**IPS1, Inositol-3-phosphate synthase isozyme 1, Arabidopsis thaliana**

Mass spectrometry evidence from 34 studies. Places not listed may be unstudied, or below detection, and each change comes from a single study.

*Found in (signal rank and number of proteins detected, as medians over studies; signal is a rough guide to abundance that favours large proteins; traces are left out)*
- seed: no. 840 of 7800 (1 study)
- leaf: no. 900 of 3000 (7 studies, 500 to 2000)
- shoot: no. 1400 of 4100 (4 studies, 920 to 1800)
- rosette: no. 1300 of 3100 (4 studies, 670 to 2500)
- leaf epidermis (Arabidopsis thaliana with Fusarium graminearum): no. 1300 of 3600 (1 study)
- embryo: no. 1000 of 1900 (1 study)
- seedling: no. 1800 of 5200 (6 studies, 860 to 3900)
- root: no. 2500 of 7600 (3 studies, 1900 to 2600)
- cell suspension culture: no. 2400 of 4800 (1 study)
- whole plant: no. 2600 of 4600 (5 studies, 930 to 5000)

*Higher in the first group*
- 8 h high light vs normal light [leaves of 5-week-old Arabidopsis thaliana Col-0 plants]: 4× (n=4)
- 8 h high light vs normal light, in deg1 mutant [leaves of 5-week-old Arabidopsis thaliana Col-0 plants]: 4× (n=4)
- lhy cca1 mutant vs wild type, both at 15 min twilight [rosettes of Arabidopsis thaliana Col-0 plants grown in 12 h light/12 h dark]: 1.5× (n=4)
- lhy cca1 mutant vs wild type, both at 60 min twilight [rosettes of Arabidopsis thaliana Col-0 plants grown in 12 h light/12 h dark]: 1.7× (n=4)
- heterozygous uS10c deletion vs wild type [3-day-old Arabidopsis thaliana seedlings]: quantified only in uS10c het (n=3)
- 150 mM NaCl for 2 days vs untreated, in Col-0 [seedlings of Arabidopsis thaliana Col-0]: 2.3× (n=3)
- nitrogen starvation vs control with nitrogen [Arabidopsis thaliana Col-0 plants]: 12× (n=4)
- nitrogen starvation vs control with nitrogen, in atg5 knockout [Arabidopsis thaliana plants]: 12× (n=4)
- nitrogen starvation vs control with nitrogen, in atg7 knockout [Arabidopsis thaliana plants]: 14× (n=4)
- nitrogen starvation vs control with nitrogen, in atg8 nine-gene mutant [Arabidopsis thaliana plants]: 17× (n=4)

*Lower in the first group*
- pNHP1 line vs wild type [leaves of 28-day-old Arabidopsis thaliana plants]: 2.3× (n=3)
- pNHP2 line vs wild type [leaves of 28-day-old Arabidopsis thaliana plants]: 2.6× (n=3)
- 10 mM KNO3 vs 1 mM KNO3, in Col-0 wild type [roots of 11-day-old Arabidopsis thaliana seedlings]: 1.9× (n=4)
- 10 mM KNO3 vs 1 mM KNO3, in anac mutant [roots of 11-day-old Arabidopsis thaliana seedlings]: 2.3× (n=3)
- carbon starvation vs control with carbon, in atg5 knockout [Arabidopsis thaliana plants]: 1.9× (n=4)
- carbon starvation vs control with carbon, in atg7 knockout [Arabidopsis thaliana plants]: 2.2× (n=4)
- carbon starvation vs control with carbon, in atg8 nine-gene mutant [Arabidopsis thaliana plants]: 7.7× (n=4)

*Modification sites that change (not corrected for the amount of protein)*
- K453 ubiquitination (K-ε-GG) (P42801): dexamethasone (10 µM, 6 h, VND7 induction) vs mock, in VND7-VP16-GR line [10-day-old Arabidopsis thaliana seedlings]: 5.4× lower (n=4)